## Hs2st1 Heparan sulfate 2-O-sulfotransferase 1, Rattus norvegicus

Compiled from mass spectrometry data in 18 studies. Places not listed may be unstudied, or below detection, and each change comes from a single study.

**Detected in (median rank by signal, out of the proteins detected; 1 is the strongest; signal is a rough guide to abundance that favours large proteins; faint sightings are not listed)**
oligodendrocyte precursor cells	#1600 of 3400 (1 study)
bone marrow mesenchymal stromal cells	#2600 of 7300 (1 study)
INS-1E cells	#3900 of 10000 (1 study)
R28 cells	#2600 of 4200 (1 study)
INS-1 cells	#2900 of 5000 (1 study)
cortical neurons	#2900 of 4700 (1 study)
kidney tubules	#3300 of 5900 (1 study)
spinal cord	#3800 of 7100 (1 study)
hippocampus	#4500 of 8500 (2 studies, 4100 to 4800)
glomerulus	#3900 of 6200 (1 study)
heart primordium	#4300 of 7200 (1 study)
frontal cortex	#4200 of 6700 (1 study)
primitive heart tube	#4600 of 7100 (1 study)
neurointermediate lobe of pituitary	#4900 of 7400 (2 studies, 4700 to 5100)

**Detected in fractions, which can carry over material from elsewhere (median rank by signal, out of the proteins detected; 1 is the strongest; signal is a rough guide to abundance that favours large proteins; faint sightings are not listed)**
L6 myoblasts, membranes	#650 of 6200 (1 study)
INS-1E cells, membranes	#2200 of 9300 (1 study)

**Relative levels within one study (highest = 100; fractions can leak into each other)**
tumor cell spheroids 100, angiotumoroids 64, microvascular fragment spheroids 30
fractions of INS-1E cells: membranes 100, nucleus 47, whole 43

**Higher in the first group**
angiotumoroids of primary rat breast tumor cells co-cultured with adipose-derived microvascular fragments in low-attachment culture vs spheroids of rat adipose-derived microvascular fragments grown in low-attachment culture; angiotumoroid (tumor cells plus microvascular fragments) vs microvascular fragment spheroid: 2.2-fold (n=4)
neonatal rat ventricular myocytes in culture; Tbx18 transduction vs GFP transduction: 1.7-fold (n=5)

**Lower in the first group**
membrane-enriched fraction of rat L6 myoblast cell line differentiated into myotubes; 3 days of differentiation vs undifferentiated myoblasts: 2-fold (n=3)
membrane-enriched fraction of rat L6 myoblast cell line differentiated into myotubes; 7-day myotubes vs undifferentiated myoblasts: 2.9-fold (n=3)

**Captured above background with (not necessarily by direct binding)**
streptavidin pull-downs of pacSph-labelled sphingolipid-protein complexes from Sgpl1-knockout rat Ins1E cells; UV crosslinking vs no UV, after pacSph labelling: 4.3-fold (n=4, technical repeats)

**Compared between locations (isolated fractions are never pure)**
Rattus norvegicus INS-1E cells; membrane fraction vs total lysate: 1.9-fold higher (n=3)